# Leucine-rich repeat and calponin homology domain-containing protein 1 (Lrch1), Mus musculus

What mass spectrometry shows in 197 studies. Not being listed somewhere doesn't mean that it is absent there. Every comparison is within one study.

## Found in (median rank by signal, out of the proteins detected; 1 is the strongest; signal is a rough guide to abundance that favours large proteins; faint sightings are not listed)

- glomeruli; rank 1100 of 9700 (1 study)
- adipose tissue; rank 1200 of 6500 (1 study)
- kidney glomerulus; rank 1600 of 8800 (1 study)
- cortical thymic epithelial cells; rank 970 of 2900 (1 study)
- B cells; rank 1700 of 6800 (2 studies, 1500 to 2000)
- C2C12 cells; rank 1800 of 6100 (2 studies, 1300 to 2300)
- activated CD4+ T cells; rank 1600 of 4600 (2 studies, 1500 to 1800)
- spleen B cells; rank 1900 of 5900 (2 studies, 1700 to 2000)
- lymph node T cells; rank 2200 of 7000 (1 study)
- colon; rank 2500 of 8800 (3 studies, 1200 to 4100)
- thymus; rank 2400 of 7800 (3 studies, 2400 to 2600)
- cortical GFP-negative cells; rank 1600 of 3200 (1 study)
- activated B cells; rank 2500 of 7800 (2 studies, 1700 to 3300)
- γδT17 cells; rank 2200 of 6100 (1 study)
- lung; rank 2300 of 6500 (12 studies, middle half 2000 to 2900)
- pancreatic islets; rank 2400 of 7200 (4 studies, 750 to 3600)
- spinal cord macrophages; rank 2600 of 8400 (1 study)
- microglia; rank 2400 of 6300 (7 studies, 870 to 4900)
- glomerulus; rank 2400 of 6100 (3 studies, 1500 to 2500)
- MIN6 cells; rank 2900 of 8300 (1 study)
- naive CD4+ T cells; rank 2100 of 4200 (2 studies)
- spleen; rank 2900 of 8100 (7 studies, 2400 to 3900)
- liver endothelial cells; rank 2100 of 4100 (1 study)
- colon epithelium (Mus musculus with Citrobacter rodentium); rank 2700 of 6300 (1 study)
- cultured microglia; rank 2800 of 7000 (1 study)
- MutuDC cells; rank 2700 of 6400 (1 study)
- mesangial cells; rank 2000 of 3500 (1 study)
- podocytes; rank 2600 of 5500 (2 studies, 1500 to 3700)
- Th2 cells; rank 3100 of 7200 (2 studies, 2700 to 3400)
- glomerular endothelial cells; rank 2300 of 4000 (1 study)
- bone marrow pro/pre-B cells; rank 2400 of 4200 (1 study)
- bone marrow; rank 3300 of 7600 (2 studies, 2700 to 3900)
- gonadal white adipocytes; rank 3300 of 7600 (1 study)
- RAW264.7 cells; rank 2800 of 5700 (2 studies, 1700 to 4000)
- paw skin; rank 3100 of 6900 (2 studies, 2800 to 3400)
- CD8+ T cells; rank 3100 of 6800 (10 studies, middle half 2900 to 3600)
- marginal zone B cells; rank 2600 of 4900 (1 study)
- natural killer cells; rank 2600 of 4600 (1 study)
- splenic marginal zone B cells; rank 2700 of 4900 (1 study)
- large intestine; rank 3300 of 7300 (1 study)
- splenic red pulp macrophages; rank 3100 of 6400 (1 study)
- osteoclasts; rank 2300 of 3500 (1 study)
- stomach; rank 3500 of 7700 (2 studies, 2800 to 4200)
- intestinal crypts; rank 2600 of 4100 (1 study)
- preosteoclasts; rank 3000 of 5600 (1 study)
- T cells; rank 3200 of 6100 (3 studies, 2300 to 3600)
- bone marrow inflammatory monocytes; rank 3300 of 6700 (1 study)
- thalamus; rank 3800 of 8800 (1 study)
- brain endothelial cells; rank 3200 of 6400 (2 studies, 3000 to 3400)
- pluripotent stem cells; rank 3400 of 7000 (1 study)
- activated splenocytes; rank 2900 of 5000 (1 study)
- ovary; rank 3600 of 7900 (1 study)
- blood myeloid cells; rank 3200 of 6000 (1 study)
- hypothalamus; rank 3500 of 7100 (3 studies, 3300 to 4600)
- mast cells; rank 3400 of 6600 (1 study)
- CD4+ T cells; rank 3500 of 7100 (7 studies, 2200 to 3800)
- bone marrow-derived macrophages; rank 3400 of 6200 (7 studies, 2200 to 3700)
- embryonic stem cells; rank 3500 of 6700 (4 studies, 2000 to 4100)
- small intestine; rank 3300 of 6000 (2 studies, 2900 to 3700)
- Th17 cells; rank 3300 of 6000 (1 study)
- cerebellum; rank 3500 of 6600 (3 studies, 3200 to 4100)
- C2C12 myotubes; rank 3100 of 5400 (2 studies, 2600 to 3700)
- lung neutrophils; rank 2800 of 4200 (1 study)
- left ventricle; rank 3100 of 4800 (1 study)
- full-grown oocytes; rank 2900 of 4200 (1 study)
- immortalized bone marrow-derived macrophages; rank 3000 of 4800 (2 studies, 3000 to 3100)
- embryo head; rank 3800 of 7400 (1 study)
- liver sinusoidal endothelial cells; rank 3700 of 6500 (1 study)
- tenocytes; rank 3600 of 6200 (1 study)
- colon epithelial cells; rank 3900 of 7300 (2 studies, 3800 to 4000)
- cytotoxic T cells; rank 3800 of 6800 (3 studies, 3700 to 3900)
- bEnd.3 cells; rank 3400 of 5600 (1 study)
- gonadal adipose tissue; rank 3700 of 6400 (1 study)
- kidney; rank 4100 of 7400 (5 studies, 3000 to 5200)
- B16-F10 cells; rank 4100 of 7400 (1 study)
- thoracic aorta; rank 4200 of 7900 (1 study)
- NIH-3T3 cells; rank 3800 of 6200 (2 studies, 3200 to 4400)
- hippocampal neurons; rank 4300 of 8000 (1 study)
- macrophages; rank 3600 of 5500 (2 studies)
- lung tumor; rank 3700 of 5500 (1 study)
- midbrain; rank 3500 of 5100 (1 study)
- cardiomyocytes; rank 3700 of 5800 (2 studies, 3700 to 3800)
- IMG microglial cells; rank 4400 of 7700 (2 studies, 4200 to 4500)
- striatum; rank 4300 of 7700 (2 studies, 4000 to 4700)
- hepatoma cells; rank 4600 of 8600 (1 study)
- hepatocytes; rank 4200 of 7100 (2 studies, 3400 to 5000)
- BMA3.1A7 cells; rank 3800 of 5500 (1 study)
- subcutaneous white adipose tissue; rank 3900 of 6100 (3 studies, 3600 to 4800)
- hematopoietic progenitor cells; rank 4100 of 6600 (1 study)
- brain; rank 4500 of 7700 (8 studies, middle half 4000 to 4900)
- dorsal root ganglion; rank 4800 of 8800 (2 studies, 4300 to 5400)
- sciatic nerve; rank 4300 of 6800 (2 studies, 4000 to 4500)
- liver; rank 4500 of 7400 (11 studies, middle half 3400 to 5200)
- hippocampus; rank 4600 of 7700 (3 studies, 3900 to 5300)
- embryonic fibroblasts; rank 4600 of 7700 (5 studies, 3400 to 5600)
- subcutaneous adipose tissue; rank 5000 of 8700 (1 study)
- blood progenitor cells; rank 4900 of 8300 (1 study)
- visceral adipose tissue; rank 5100 of 8700 (1 study)
- heart; rank 4500 of 6800 (2 studies, 4200 to 4800)
- anterior presomitic mesoderm; rank 4700 of 7500 (1 study)
- somites; rank 4700 of 7500 (1 study)
- cerebral cortex; rank 5200 of 8600 (1 study)
- peritoneal macrophages; rank 4600 of 6800 (1 study)
- testis; rank 4700 of 7200 (1 study)
- intestine; rank 4900 of 7800 (2 studies, 4800 to 5100)
- intestinal epithelial cells; rank 4800 of 7300 (1 study)
- cortical neurons; rank 5200 of 8600 (1 study)
- posterior presomitic mesoderm; rank 5100 of 7400 (1 study)
- BV-2 cells; rank 5300 of 8100 (1 study)
- primary neurons; rank 6200 of 9200 (1 study)

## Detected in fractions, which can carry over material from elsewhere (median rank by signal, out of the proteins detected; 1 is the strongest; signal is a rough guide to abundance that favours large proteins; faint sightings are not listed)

- splenic dendritic cells, plasma membrane; rank 300 of 1400 (1 study)
- brain endothelial cells, extracellular vesicles; rank 810 of 4900 (1 study)
- C2C12 cells, cytoplasm; rank 1500 of 6900 (1 study)
- C2C12 cells, nucleus; rank 1700 of 5800 (1 study)
- brain microvessels, microvascular fragments; rank 2500 of 9100 (1 study)
- bone marrow, membranes; rank 2400 of 8500 (1 study)

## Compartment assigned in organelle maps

- nucleus (UniProt gives cytoplasm); liver

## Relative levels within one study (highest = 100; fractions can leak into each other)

- podocytes 100, mesangial cells 52, glomerular endothelial cells 42
- cultured microglia 100, microglia 57, BV-2 cells 17
- brain 100, kidney 75, liver 58
- lung 100, spleen 54, stomach 49, bone marrow 49, down to kidney 21
- paw skin 100, sciatic nerve 56, dorsal root ganglion 34, dorsal spinal cord 33
- fractions of 4T1 cells: large extracellular vesicles 100, small extracellular vesicles 66, blebbisomes 61, 2800 g pellet 52, down to motile vesicles 19

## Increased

- TLR9 ligand added vs none, in wild-type B cells stimulated with anti-IgM and anti-CD40, in splenic CD23+ B cells from mice, purified and stimulated in vitro: 1.5x (n=4)
- TLR9 ligand added vs none, in Rock1 knockout B cells stimulated with anti-IgM and anti-CD40, in splenic CD23+ B cells from mice, purified and stimulated in vitro: 1.5x (n=4)
- LPS (10 ng/ml, 24 h) vs untreated, in bone marrow-derived macrophages differentiated in vitro with M-CSF from C57BL/6J mice: 1.6x (n=4)
- sepsis-associated acute kidney injury vs sepsis without kidney injury, both 24 h after LPS, in kidney of adult male C57BL/6 mice: 1.6x (n=6)
- Neisseria OMVs (50 µg/mL, 24 h) vs PBS, in mouse macrophages in culture: 2x (n=3)
- LPS (100 ng/ml, 24 h) vs untrained, in macrophages differentiated in culture from mouse Hoxb8 progenitors with M-CSF: 1.6x (n=4)
- poly(I:C) (10 µg/ml, 24 h) vs untrained, in macrophages differentiated in culture from mouse Hoxb8 progenitors with M-CSF: 1.8x (n=4)
- Ndufs4 knockout vs non-targeting control, in allograft tumors of mouse melanoma cells grown in C57BL/6 mice: 1.3x (n=4)
- 4 weeks vs 1 week of age, in spleen of C57BL/6J mice: 1.6x (n=10)

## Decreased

- LPS + IL-4 stimulation vs naive, in primary B cells from mouse lymph nodes, activated in culture: 3.6x (n=3)
- activated vs naive, in primary B cells from mouse lymph nodes: 2.2x (n=3)
- LPS and IL-4 (24 h) vs naive, in CD19+ B cells sorted from lymph nodes of adult C57BL/6 mice: 1.8x (n=3)
- anti-CD40 + IL-4 (40 h) vs naive, in B cells purified from lymph nodes of adult C57BL/6 mice: 2.2x (n=3)
- anti-IgM (40 h) vs naive, in B cells purified from lymph nodes of adult C57BL/6 mice: 1.7x (n=3)
- anti-IgM + anti-CD40 (40 h) vs naive, in B cells purified from lymph nodes of adult C57BL/6 mice: 1.6x (n=3)
- anti-IgM + anti-CD40 + IL-4 (40 h) vs naive, in B cells purified from lymph nodes of adult C57BL/6 mice: 2.9x (n=3)
- anti-IgM + IL-4 (40 h) vs naive, in B cells purified from lymph nodes of adult C57BL/6 mice: 3.3x (n=3)
- CYLD-deficient vs wild-type, day 3 of reprogramming, in mouse embryonic fibroblasts and early iPSC colonies during reprogramming with Yamanaka factors: 1.8x (n=3)
- CYLD-deficient vs wild-type, day 4 of reprogramming, in mouse embryonic fibroblasts and early iPSC colonies during reprogramming with Yamanaka factors: 2.5x (n=3)
- 72 h of epiblast-like cell induction vs untreated, in mouse embryonic stem cells (E14TG2a) differentiated towards epiblast-like cells: 1.7x (n=4)
- epiblast-like cells (48 h differentiation) vs naive embryonic stem cells, both wild type, in epiblast-like cells differentiated for 48 h from mouse J1 embryonic stem cells vs naive mouse J1 embryonic stem cells cultured in 2i/LIF: 2.8x (n=3)
- 96 h vs 0 h, in mouse embryonic stem cell-derived gastruloids: quantified only in 0 h (n=3)
- 120 h vs 0 h, in mouse embryonic stem cell-derived gastruloids: quantified only in 0 h (n=3)
- 6-AN/Cys@ZIF-8 (24 h) vs untreated, in mouse Hepa1-6 hepatoma cells: 1.6x (n=4)
- high-fat diet and L-NAME vs standard chow diet, in left ventricle of adult mice: quantified only in LV chow (n=5)
- 4 weeks vs 1 week of age, in liver of C57BL/6J mice: 2x (n=10)
- 32 °C vs 37 °C, both in 350 mOsm/l medium, in quiescent primary lung fibroblasts from mice, grown to confluence in culture: 1.3x (n=2)
- 4F mini-oocytes (day 21) vs in vivo fully grown oocytes, in oocyte-like cells (mini-oocytes) induced in culture from mouse embryonic stem cells vs fully grown oocytes collected from ovaries of mice: 3x (n=3)

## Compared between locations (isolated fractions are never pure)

- MoVes vs small EVs, in extracellular vesicles from mouse 4T1 breast cancer cells: 3x lower (n=3)
- MoVes vs large EVs, in extracellular vesicles from mouse 4T1 breast cancer cells: 5.6x lower (n=3)
- kidney vs brain, in Mus musculus: 1.4x lower (n=2)
- liver vs brain, in Mus musculus: 1.8x lower (n=2)
- lung vs liver, ZT7, in Mus musculus nuclear extract: 4.4x higher (n=3)
- lung vs liver, ZT10, in Mus musculus nuclear extract: 3.9x higher (n=3)
- pDC vs cDC1, in Mus musculus: 1.9x higher (n=4)
- pDC vs cDC2, in Mus musculus: 1.9x higher (n=4)
- podocytes vs endothelial cells, in Mus musculus: 2.3x higher (n=5)
- TIS vs parental cell lysate, in Mus musculus T-cell blasts: 11x higher (n=3)

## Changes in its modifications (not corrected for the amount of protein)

- S518 phosphorylation (P62046): LY2090314 (100 nM, 20 min) vs DMSO, in mouse 3T3-L1 adipocytes differentiated in culture: 1.8x lower (n=4)
- S518 phosphorylation (P62046): ruxolitinib and EPO vs EPO alone, wild-type JAK2, in mouse Ba/F3 pro-B cells expressing JAK2: 2.1x higher (n=4)
- S522 phosphorylation (P62046): EPO vs untreated, wild-type JAK2, in mouse Ba/F3 pro-B cells expressing JAK2: 2.3x lower (n=4)
- S522 phosphorylation (P62046): ruxolitinib and EPO vs EPO alone, wild-type JAK2, in mouse Ba/F3 pro-B cells expressing JAK2: 2.2x higher (n=4)
- S522 phosphorylation (P62046): HBSS starvation (1 h) vs fed DMEM, in ULK1-re-expressing cells, in ULK1/ULK2 double knockout mouse embryonic fibroblasts: 1.5x higher (n=5)
- S522 phosphorylation (P62046): day 3 vs day 1 after plating, Erk1 R84H, in mouse NIH3T3 cell clones stably expressing human Erk1: 5.6x higher (n=3)
- T528 phosphorylation (P62046): insulin (100 nM, 10 min) vs no insulin, in control cells, in mouse 3T3-L1 adipocytes differentiated in culture: quantified only in control insulin (n=6)
- T528 phosphorylation (P62046): dexamethasone vs untreated, both insulin-stimulated, in mouse 3T3-L1 adipocytes differentiated in culture: 2.8x lower (n=4)